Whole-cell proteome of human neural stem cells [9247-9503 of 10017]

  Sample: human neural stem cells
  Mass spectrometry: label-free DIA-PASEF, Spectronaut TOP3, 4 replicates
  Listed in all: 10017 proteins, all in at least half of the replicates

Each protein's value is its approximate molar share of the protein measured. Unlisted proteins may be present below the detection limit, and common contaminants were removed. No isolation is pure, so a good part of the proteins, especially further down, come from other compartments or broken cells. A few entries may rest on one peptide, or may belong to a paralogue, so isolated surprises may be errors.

gene_name,accession,name,abundance (ppm),seen_in,usual_location
RAPGEF2,Q9Y4G8,Rap guanine nucleotide exchange factor 2,4.2,4/4,cytoplasm and perinuclear region
BOLA3,Q53S33,BolA-like protein 3,4.2,4/4,mitochondrion
PLEKHM1,Q9Y4G2,Pleckstrin homology domain-containing family M member 1,4.2,3/4,autolysosome membrane and endosome membrane
MIB2,Q96AX9,E3 ubiquitin-protein ligase MIB2,4.2,4/4,cytoplasm and endosome
INO80D,Q53TQ3,INO80 complex subunit D,4.2,4/4,nucleus
FANCM,Q8IYD8,Fanconi anemia group M protein,4.2,4/4,nucleus
TRAF5,O00463,TNF receptor-associated factor 5,4.2,4/4,cytoplasm and cytosol
UNKL,Q9H9P5,Putative E3 ubiquitin-protein ligase UNKL,4.2,4/4,cytoplasm and nucleus
GDPGP1,Q6ZNW5,GDP-D-glucose phosphorylase 1,4.2,4/4,cytoplasm
TMEM178A,Q8NBL3,Transmembrane protein 178A,4.1,3/4,endoplasmic reticulum
SPRYD3,Q8NCJ5,SPRY domain-containing protein 3,4.1,3/4,
FGGY,Q96C11,FGGY carbohydrate kinase domain-containing protein,4.1,3/4,
MLXIP,Q9HAP2,MLX-interacting protein,4.1,4/4,cytoplasm and nucleus
ADCYAP1R1,P41586,Pituitary adenylate cyclase-activating polypeptide type I receptor,4.1,4/4,cell membrane
CCDC15,Q0P6D6,Coiled-coil domain-containing protein 15,4.1,4/4,cytoplasm and cytoskeleton
ICA1,Q05084,Islet cell autoantigen 1,4.1,3/4,cytoplasm and cytosol
TBC1D12,O60347,TBC1 domain family member 12,4.1,4/4,endosome
ZNF76,P36508,Zinc finger protein 76,4.1,4/4,nucleus
SYTL4,Q96C24,Synaptotagmin-like protein 4,4.1,3/4,membrane and cell membrane
ZNF620,Q6ZNG0,Zinc finger protein 620,4.1,4/4,nucleus
SMPD2,O60906,Sphingomyelin phosphodiesterase 2,4.1,4/4,cell membrane
ZNF584,Q8IVC4,Zinc finger protein 584,4.1,3/4,nucleus
COX10,Q12887,"Protoheme IX farnesyltransferase, mitochondrial",4.1,3/4,mitochondrion
CGNL1,Q0VF96,Cingulin-like protein 1,4.1,4/4,cell junction and tight junction
WWC1,Q8IX03,Protein KIBRA,4.1,4/4,cytoplasm and perinuclear region
FSD1L,Q9BXM9,FSD1-like protein,4.1,4/4,
CLCN4,P51793,H(+)/Cl(-) exchange transporter 4,4.1,4/4,early endosome membrane and late endosome membrane
PROX1,Q92786,Prospero homeobox protein 1,4.1,2/4,nucleus
ATAD2B,Q9ULI0,ATPase family AAA domain-containing protein 2B,4.1,4/4,nucleus
KCNN3,Q9UGI6,Small conductance calcium-activated potassium channel protein 3,4.1,4/4,cell membrane and cytoplasm
COL3A1,P02461,Collagen alpha-1(III) chain,4.1,3/4,secreted and extracellular space
KANSL1L,A0AUZ9,KAT8 regulatory NSL complex subunit 1-like protein,4.1,3/4,
NRGN,Q92686,Neurogranin,4.1,3/4,
SLC39A9,Q9NUM3,Zinc transporter ZIP9,4.1,2/4,Golgi and cell membrane
KLHDC10,Q6PID8,Kelch domain-containing protein 10,4.1,4/4,nucleus and cytoplasm
UNC93B1,Q9H1C4,Protein unc-93 homolog B1,4.1,4/4,endoplasmic reticulum and endosome
CEP164,Q9UPV0,Centrosomal protein of 164 kDa,4.1,4/4,cytoplasm and cytoskeleton
PARVB,Q9HBI1,Beta-parvin,4.1,4/4,cell junction and focal adhesion
ABCG2,Q9UNQ0,Broad substrate specificity ATP-binding cassette transporter ABCG2,4,4/4,cell membrane and apical cell membrane
PHLDB3,Q6NSJ2,Pleckstrin homology-like domain family B member 3,4,4/4,
RNF8,O76064,E3 ubiquitin-protein ligase RNF8,4,4/4,nucleus and cytoplasm
PPFIA3,O75145,Liprin-alpha-3,4,4/4,cytoplasm and cytoplasmic vesicle
OSTN,P61366,Osteocrin,4,4/4,secreted
ZMYND11,Q15326,Zinc finger MYND domain-containing protein 11,4,4/4,nucleus and chromosome
ANGEL1,Q9UNK9,Protein angel homolog 1,4,4/4,
PPP1R15B,Q5SWA1,Protein phosphatase 1 regulatory subunit 15B,4,4/4,
CARD8,Q9Y2G2,Caspase recruitment domain-containing protein 8,4,4/4,cytoplasm and nucleus
EIF4EBP2,Q13542,Eukaryotic translation initiation factor 4E-binding protein 2,4,4/4,cytoplasm and nucleus
CRYM-AS1,A6NIL9,Putative uncharacterized protein CRYM-AS1,4,2/4,
PLEKHM3,Q6ZWE6,Pleckstrin homology domain-containing family M member 3,4,2/4,cytoplasm and Golgi
FEM1C,Q96JP0,Protein fem-1 homolog C,4,4/4,
DNAJB9,Q9UBS3,DnaJ homolog subfamily B member 9,4,4/4,endoplasmic reticulum
SBK1,Q52WX2,Serine/threonine-protein kinase SBK1,4,4/4,cytoplasm
ZNF845,Q96IR2,Zinc finger protein 845,4,4/4,nucleus
WDR53,Q7Z5U6,WD repeat-containing protein 53,4,4/4,
MAP3K3,Q99759,Mitogen-activated protein kinase kinase kinase 3,4,4/4,
ZG16B,Q96DA0,Pancreatic adenocarcinoma up-regulated factor,4,3/4,secreted and cytoplasm
CCSER2,Q9H7U1,Serine-rich coiled-coil domain-containing protein 2,4,4/4,cytoplasm and cytoskeleton
TMEM200A,Q86VY9,Transmembrane protein 200A,4,4/4,membrane
PGBD5,Q8N414,PiggyBac transposable element-derived protein 5,4,3/4,nucleus
ICAM1,P05362,Intercellular adhesion molecule 1,4,4/4,membrane
FRMD6,Q96NE9,FERM domain-containing protein 6,4,4/4,cytoplasm and cell membrane
ABCA1,O95477,Phospholipid-transporting ATPase ABCA1,4,4/4,cell membrane and endosome
ZDHHC12,Q96GR4,Palmitoyltransferase ZDHHC12,4,4/4,Golgi and endoplasmic reticulum
RFTN1,Q14699,Raftlin,4,4/4,cell membrane and cytoplasm
ENTPD7,Q9NQZ7,Ectonucleoside triphosphate diphosphohydrolase 7,4,3/4,cytoplasmic vesicle membrane
RLIM,Q9NVW2,E3 ubiquitin-protein ligase RLIM,4,4/4,nucleus
SMIM11,P58511,Small integral membrane protein 11,4,4/4,membrane
OXSM,Q9NWU1,"3-oxoacyl-[acyl-carrier-protein] synthase, mitochondrial",4,4/4,mitochondrion
ZNF362,Q5T0B9,Zinc finger protein 362,4,4/4,nucleus
EPOP,A6NHQ4,Elongin BC and Polycomb repressive complex 2-associated protein,4,4/4,nucleus and chromosome
CPEB4,Q17RY0,Cytoplasmic polyadenylation element-binding protein 4,4,3/4,cytoplasm and cell projection
DOCK9,Q9BZ29,Dedicator of cytokinesis protein 9,4,4/4,endomembrane system
L3HYPDH,Q96EM0,Trans-3-hydroxy-L-proline dehydratase,3.9,4/4,
STK36,Q9NRP7,Serine/threonine-protein kinase 36,3.9,4/4,cytoplasm and nucleus
PTPN6,P29350,Tyrosine-protein phosphatase non-receptor type 6,3.9,4/4,cytoplasm and nucleus
ZNF239,Q16600,Zinc finger protein 239,3.9,4/4,nucleus
H3C15,Q71DI3,Histone H3.2,3.9,4/4,nucleus and chromosome
ITGA4,P13612,Integrin alpha-4,3.9,3/4,membrane
ABHD3,Q8WU67,Phospholipase ABHD3,3.9,4/4,membrane
WWTR1,Q9GZV5,WW domain-containing transcription regulator protein 1,3.9,2/4,nucleus and cytoplasm
MCC,P23508,Colorectal mutant cancer protein,3.9,4/4,cell membrane and cell projection
PIGL,Q9Y2B2,N-acetylglucosaminyl-phosphatidylinositol de-N-acetylase,3.9,4/4,endoplasmic reticulum
MAN1A1,P33908,"Mannosyl-oligosaccharide 1,2-alpha-mannosidase IA",3.9,4/4,Golgi
UTY,O14607,Histone demethylase UTY,3.9,4/4,nucleus
FSIP1,Q8NA03,Fibrous sheath-interacting protein 1,3.9,4/4,
HACD4,Q5VWC8,Very-long-chain (3R)-3-hydroxyacyl-CoA dehydratase 4,3.9,3/4,endoplasmic reticulum
RABL2B,Q9UNT1,Rab-like protein 2B,3.9,3/4,cytoplasm and cytoskeleton
MCM9,Q9NXL9,DNA helicase MCM9,3.9,4/4,nucleus and chromosome
ZNF280D,Q6N043,Zinc finger protein 280D,3.9,4/4,nucleus
FAM193B,Q96PV7,Protein FAM193B,3.9,4/4,cytoplasm and nucleus
MKNK2,Q9HBH9,MAP kinase-interacting serine/threonine-protein kinase 2,3.9,4/4,nucleus and pml body
MTSS2,Q765P7,Protein MTSS 2,3.9,4/4,cytoplasm and cell projection
CDH10,Q9Y6N8,Cadherin-10,3.9,4/4,cell membrane
PROCR,Q9UNN8,Endothelial protein C receptor,3.9,4/4,membrane
MEGF9,Q9H1U4,Multiple epidermal growth factor-like domains protein 9,3.9,4/4,membrane
SPRED2,Q7Z698,"Sprouty-related, EVH1 domain-containing protein 2",3.9,3/4,cell membrane and cytoplasmic vesicle
EEF1AKMT4,P0DPD7,EEF1A lysine methyltransferase 4,3.9,3/4,
PDE3A,Q14432,"cGMP-inhibited 3',5'-cyclic phosphodiesterase 3A",3.8,4/4,membrane and cytoplasm
GPSM2,P81274,G-protein-signaling modulator 2,3.8,4/4,cytoplasm and cell cortex
CALB1,P05937,Calbindin,3.8,4/4,
TMEM183A,Q8IXX5,Transmembrane protein 183A,3.8,3/4,membrane
TLNRD1,Q9H1K6,Talin rod domain-containing protein 1,3.8,4/4,
TMEM134,Q9H6X4,Transmembrane protein 134,3.8,4/4,membrane and cytoplasm
DENND4B,O75064,DENN domain-containing protein 4B,3.8,4/4,Golgi
HYKK,A2RU49,Hydroxylysine kinase,3.8,4/4,cytoplasm
XRCC3,O43542,DNA repair protein XRCC3,3.8,4/4,nucleus and cytoplasm
ZBTB8A,Q96BR9,Zinc finger and BTB domain-containing protein 8A,3.8,4/4,nucleus
STK16,O75716,Serine/threonine-protein kinase 16,3.8,3/4,cytoplasm and perinuclear region
ANTKMT,Q9BQD7,Adenine nucleotide translocase lysine N-methyltransferase,3.8,2/4,mitochondrion
ZNF322,Q6U7Q0,Zinc finger protein 322,3.8,3/4,cytoplasm and nucleus
BCHE,P06276,Cholinesterase,3.8,4/4,secreted
ZNF74,Q16587,Zinc finger protein 74,3.8,4/4,nucleus
ASTN2,O75129,Astrotactin-2,3.8,4/4,membrane and perikaryon
FSIP2,Q5CZC0,Fibrous sheath-interacting protein 2,3.8,4/4,
LRFN4,Q6PJG9,Leucine-rich repeat and fibronectin type-III domain-containing protein 4,3.8,4/4,membrane
ZNF302,Q9NR11,Zinc finger protein 302,3.8,4/4,nucleus
HDX,Q7Z353,Highly divergent homeobox,3.8,4/4,nucleus
RENBP,P51606,N-acylglucosamine 2-epimerase,3.8,3/4,
ZNF772,Q68DY9,Zinc finger protein 772,3.8,4/4,nucleus
ACVR1C,Q8NER5,Activin receptor type-1C,3.8,4/4,membrane
PHF1,O43189,PHD finger protein 1,3.8,4/4,nucleus and cytoplasm
TIGD4,Q8IY51,Tigger transposable element-derived protein 4,3.8,4/4,nucleus
SASH1,O94885,SAM and SH3 domain-containing protein 1,3.7,4/4,cytoplasm
MTMR7,Q9Y216,Phosphatidylinositol-3-phosphate phosphatase MTMR7,3.7,4/4,cytoplasm and endomembrane system
ZNF384,Q8TF68,Zinc finger protein 384,3.7,4/4,nucleus
STARD5,Q9NSY2,StAR-related lipid transfer protein 5,3.7,4/4,
GNAT3,A8MTJ3,Guanine nucleotide-binding protein G(t) subunit alpha-3,3.7,3/4,cytoplasm
ZDBF2,Q9HCK1,DBF4-type zinc finger-containing protein 2,3.7,4/4,
SLC1A1,P43005,Excitatory amino acid transporter 3,3.7,3/4,cell membrane and apical cell membrane
ZNF410,Q86VK4,Zinc finger protein 410,3.7,4/4,nucleus and chromosome
RAB11FIP5,Q9BXF6,Rab11 family-interacting protein 5,3.7,4/4,cytoplasm and recycling endosome membrane
CCDC136,Q96JN2,Coiled-coil domain-containing protein 136,3.7,3/4,cytoplasmic vesicle and secretory vesicle
ZNF35,P13682,Zinc finger protein 35,3.7,4/4,nucleus
FAM222B,Q8WU58,Protein FAM222B,3.7,4/4,
PRKG1,Q13976,cGMP-dependent protein kinase 1,3.7,4/4,cytoplasm
FAM53B,Q14153,Protein FAM53B,3.7,3/4,nucleus
NTN1,O95631,Netrin-1,3.7,3/4,secreted and cytoplasm
TNFAIP2,Q03169,Tumor necrosis factor alpha-induced protein 2,3.7,3/4,
RTL6,Q6ICC9,Retrotransposon Gag-like protein 6,3.7,4/4,
GUCY1A2,P33402,Guanylate cyclase soluble subunit alpha-2,3.7,3/4,cytoplasm
ZNF45,Q02386,Zinc finger protein 45,3.7,4/4,nucleus
KIF24,Q5T7B8,Kinesin-like protein KIF24,3.7,4/4,cytoplasm and cytoskeleton
RAD52,P43351,DNA repair protein RAD52 homolog,3.7,3/4,nucleus
AMMECR1,Q9Y4X0,Nuclear protein AMMECR1,3.7,4/4,nucleus
SHOC1,Q5VXU9,Protein shortage in chiasmata 1 ortholog,3.7,2/4,chromosome
SAMD4A,Q9UPU9,Protein Smaug homolog 1,3.7,3/4,cytoplasm and cell projection
LZTS3,O60299,Leucine zipper putative tumor suppressor 3,3.7,4/4,synapse and postsynaptic density
PRDM11,Q9NQV5,PR domain-containing protein 11,3.7,4/4,nucleus and cytoplasm
LCOR,Q96JN0,Ligand-dependent corepressor,3.7,4/4,nucleus
STOX1,Q6ZVD7,Storkhead-box protein 1,3.7,3/4,cytoplasm and nucleus
SERPINF1,P36955,Pigment epithelium-derived factor,3.7,4/4,secreted and melanosome
ANKIB1,Q9P2G1,Ankyrin repeat and IBR domain-containing protein 1,3.7,4/4,
GCNT1,Q02742,"Beta-1,3-galactosyl-O-glycosyl-glycoprotein beta-1,6-N-acetylglucosaminyltransferase",3.7,3/4,Golgi
KATNBL1,Q9H079,KATNB1-like protein 1,3.7,4/4,nucleus and cytoplasm
ASTE1,Q2TB18,Single-strand DNA endonuclease ASTE1,3.7,4/4,
NDFIP2,Q9NV92,NEDD4 family-interacting protein 2,3.7,4/4,endosome membrane and Golgi
SSH3,Q8TE77,Protein phosphatase Slingshot homolog 3,3.7,4/4,cytoplasm and cytoskeleton
RIT1,Q92963,GTP-binding protein Rit1,3.7,4/4,cell membrane
ESRRA,P11474,Steroid hormone receptor ERR1,3.7,4/4,nucleus and cytoplasm
LNX2,Q8N448,Ligand of Numb protein X 2,3.7,4/4,
ZNF551,Q7Z340,Zinc finger protein 551,3.7,4/4,nucleus
COX17,Q14061,Cytochrome c oxidase copper chaperone,3.7,4/4,mitochondrion and cytoplasm
SMIM10L1,P0DMW3,Small integral membrane protein 10-like protein 1,3.7,2/4,
MINDY1,Q8N5J2,Ubiquitin carboxyl-terminal hydrolase MINDY-1,3.6,4/4,
PDE4A,P27815,"3',5'-cyclic-AMP phosphodiesterase 4A",3.6,4/4,cytoplasm and perinuclear region
CHCHD5,Q9BSY4,Coiled-coil-helix-coiled-coil-helix domain-containing protein 5,3.6,4/4,mitochondrion
NID2,Q14112,Nidogen-2,3.6,3/4,secreted and extracellular space
ZNF566,Q969W8,Zinc finger protein 566,3.6,4/4,nucleus
ENTPD5,O75356,Nucleoside diphosphate phosphatase ENTPD5,3.6,4/4,endoplasmic reticulum and secreted
STARD13,Q9Y3M8,StAR-related lipid transfer protein 13,3.6,4/4,cytoplasm and membrane
NAP1L3,Q99457,Nucleosome assembly protein 1-like 3,3.6,3/4,nucleus
SS18L1,O75177,Calcium-responsive transactivator,3.6,4/4,nucleus and chromosome
FOXN3,O00409,Forkhead box protein N3,3.6,4/4,nucleus
ZNF124,Q15973,Zinc finger protein 124,3.6,4/4,nucleus
C19orf44,Q9H6X5,Uncharacterized protein C19orf44,3.6,3/4,
IPP,Q9Y573,Actin-binding protein IPP,3.6,4/4,cytoplasm and cytoskeleton
ANKRD44,Q8N8A2,Serine/threonine-protein phosphatase 6 regulatory ankyrin repeat subunit B,3.6,4/4,
EDEM2,Q9BV94,ER degradation-enhancing alpha-mannosidase-like protein 2,3.6,4/4,endoplasmic reticulum
GABPB2,Q8TAK5,GA-binding protein subunit beta-2,3.6,4/4,nucleus
SPATA2,Q9UM82,Spermatogenesis-associated protein 2,3.6,4/4,cytoplasm and nucleus
MBTPS1,Q14703,Membrane-bound transcription factor site-1 protease,3.6,4/4,endoplasmic reticulum and Golgi
FOSL2,P15408,Fos-related antigen 2,3.6,3/4,nucleus
GPANK1,O95872,G patch domain and ankyrin repeat-containing protein 1,3.6,4/4,
ZNF286A,Q9HBT8,Zinc finger protein 286A,3.6,4/4,nucleus
ZNF100,Q8IYN0,Zinc finger protein 100,3.6,4/4,nucleus
RNASEL,Q05823,2-5A-dependent ribonuclease,3.6,3/4,cytoplasm and mitochondrion
ZNF614,Q8N883,Zinc finger protein 614,3.6,4/4,nucleus
ENOX2,Q16206,Ecto-NOX disulfide-thiol exchanger 2,3.6,4/4,cell membrane and secreted
TGDS,O95455,"dTDP-D-glucose 4,6-dehydratase",3.6,4/4,
CLDN7,O95471,Claudin-7,3.6,4/4,cell membrane and basolateral cell membrane
ADAMTS12,P58397,A disintegrin and metalloproteinase with thrombospondin motifs 12,3.6,4/4,secreted and extracellular space
KLHL24,Q6TFL4,Kelch-like protein 24,3.6,4/4,perikaryon and cell projection
ARHGAP44,Q17R89,Rho GTPase-activating protein 44,3.6,4/4,cell projection and dendritic spine
HOXC13,P31276,Homeobox protein Hox-C13,3.6,2/4,nucleus
NINJ1,Q92982,Ninjurin-1,3.6,3/4,cell membrane and synaptic cell membrane
TBC1D14,Q9P2M4,TBC1 domain family member 14,3.5,4/4,Golgi
MICU3,Q86XE3,"Calcium uptake protein 3, mitochondrial",3.5,3/4,mitochondrion
HYAL2,Q12891,Hyaluronidase-2,3.5,4/4,cell membrane
OCC1,Q8TAD7,Overexpressed in colon carcinoma 1 protein,3.5,4/4,
HIVEP1,P15822,Zinc finger protein 40,3.5,4/4,nucleus and cytoplasm
NHS,Q6T4R5,Actin remodeling regulator NHS,3.5,3/4,apical cell membrane and cell projection
RASGRP1,O95267,RAS guanyl-releasing protein 1,3.5,3/4,cytoplasm and cytosol
UBXN8,O00124,UBX domain-containing protein 8,3.5,3/4,endoplasmic reticulum
KRCC1,Q9NPI7,Lysine-rich coiled-coil protein 1,3.5,3/4,
NDUFS6,O75380,"NADH dehydrogenase [ubiquinone] iron-sulfur protein 6, mitochondrial",3.5,4/4,mitochondrion
NOL3,O60936,Nucleolar protein 3,3.5,4/4,nucleus and nucleolus
PLCB1,Q9NQ66,"1-phosphatidylinositol 4,5-bisphosphate phosphodiesterase beta-1",3.5,4/4,nucleus and cytoplasm
PCDH9,Q9HC56,Protocadherin-9,3.5,2/4,cell membrane
ART5,Q96L15,Ecto-ADP-ribosyltransferase 5,3.5,4/4,secreted
MPPED2,Q15777,Metallophosphoesterase MPPED2,3.5,4/4,
CFAP47,Q6ZTR5,Cilia- and flagella-associated protein 47,3.5,4/4,cytoplasm and cytoskeleton
ZNF174,Q15697,Zinc finger protein 174,3.5,4/4,nucleus
CDC42EP3,Q9UKI2,Cdc42 effector protein 3,3.5,3/4,endomembrane system and cytoplasm
ZNF33A,Q06730,Zinc finger protein 33A,3.5,4/4,nucleus
IGSF9B,Q9UPX0,Protein turtle homolog B,3.5,4/4,postsynaptic cell membrane and postsynaptic density
TMEM175,Q9BSA9,Endosomal/lysosomal proton channel TMEM175,3.5,4/4,endosome membrane and lysosome
DNAJC12,Q9UKB3,DnaJ homolog subfamily C member 12,3.4,4/4,cytoplasm
OSBPL7,Q9BZF2,Oxysterol-binding protein-related protein 7,3.4,4/4,cytoplasm and cytosol
SERPINI1,Q99574,Neuroserpin,3.4,4/4,secreted and cytoplasmic vesicle
ZDHHC14,Q8IZN3,Palmitoyltransferase ZDHHC14,3.4,3/4,endoplasmic reticulum and Golgi
CCT6B,Q92526,T-complex protein 1 subunit zeta-2,3.4,4/4,cytoplasm
PIPSL,A2A3N6,Putative PIP5K1A and PSMD4-like protein,3.4,2/4,cytoplasm
CENPL,Q8N0S6,Centromere protein L,3.4,4/4,nucleus and chromosome
SMIM19,Q96E16,Small integral membrane protein 19,3.4,4/4,membrane
OPHN1,O60890,Oligophrenin-1,3.4,4/4,postsynapse and presynapse
FUT9,Q9Y231,4-galactosyl-N-acetylglucosaminide 3-alpha-L-fucosyltransferase 9,3.4,4/4,Golgi
NRXN2,Q9P2S2,Neurexin-2,3.4,3/4,presynaptic cell membrane
APOD,P05090,Apolipoprotein D,3.4,2/4,secreted
SPIDR,Q14159,DNA repair-scaffolding protein,3.4,4/4,nucleus
DUS4L,O95620,tRNA-dihydrouridine(20a/20b) synthase [NAD(P)+]-like,3.4,3/4,
TSPYL5,Q86VY4,Testis-specific Y-encoded-like protein 5,3.4,3/4,
CREM,Q03060,cAMP-responsive element modulator,3.4,2/4,nucleus and cytoplasm
JUN,P05412,Transcription factor Jun,3.4,3/4,nucleus
PGBD2,Q6P3X8,PiggyBac transposable element-derived protein 2,3.4,4/4,
ZNF611,Q8N823,Zinc finger protein 611,3.4,4/4,nucleus
DKK3,Q9UBP4,Dickkopf-related protein 3,3.4,4/4,secreted
IRF7,Q92985,Interferon regulatory factor 7,3.4,4/4,nucleus and cytoplasm
POC1B,Q8TC44,POC1 centriolar protein homolog B,3.4,2/4,cytoplasm and cytoskeleton
RNF122,Q9H9V4,RING finger protein 122,3.3,4/4,Golgi and endoplasmic reticulum
AMH,P03971,Muellerian-inhibiting factor,3.3,4/4,secreted
PTP4A3,O75365,Protein tyrosine phosphatase type IVA 3,3.3,4/4,cell membrane and early endosome
MAB21L2,Q9Y586,Protein mab-21-like 2,3.3,3/4,nucleus and cytoplasm
ZKSCAN3,Q9BRR0,Zinc finger protein with KRAB and SCAN domains 3,3.3,4/4,nucleus and cytoplasm
PPP1R3A,Q16821,Protein phosphatase 1 regulatory subunit 3A,3.3,3/4,membrane
IPMK,Q8NFU5,Inositol polyphosphate multikinase,3.3,4/4,nucleus
G2E3,Q7L622,G2/M phase-specific E3 ubiquitin-protein ligase,3.3,3/4,nucleus and nucleolus
ZNF737,O75373,Zinc finger protein 737,3.3,4/4,nucleus
GNPTAB,Q3T906,N-acetylglucosamine-1-phosphotransferase subunits alpha/beta,3.3,4/4,Golgi
SBNO2,Q9Y2G9,Protein strawberry notch homolog 2,3.3,4/4,
RGS20,O76081,Regulator of G-protein signaling 20,3.3,3/4,membrane and nucleus
ATRNL1,Q5VV63,Attractin-like protein 1,3.3,4/4,membrane
MORN1,Q5T089,MORN repeat-containing protein 1,3.3,4/4,
MATN3,O15232,Matrilin-3,3.3,3/4,secreted
USP49,Q70CQ1,Ubiquitin carboxyl-terminal hydrolase 49,3.3,4/4,nucleus and cytoplasm
ZBTB4,Q9P1Z0,Zinc finger and BTB domain-containing protein 4,3.3,4/4,nucleus and chromosome
GIMAP7,Q8NHV1,GTPase IMAP family member 7,3.3,2/4,lipid droplet and cytoplasm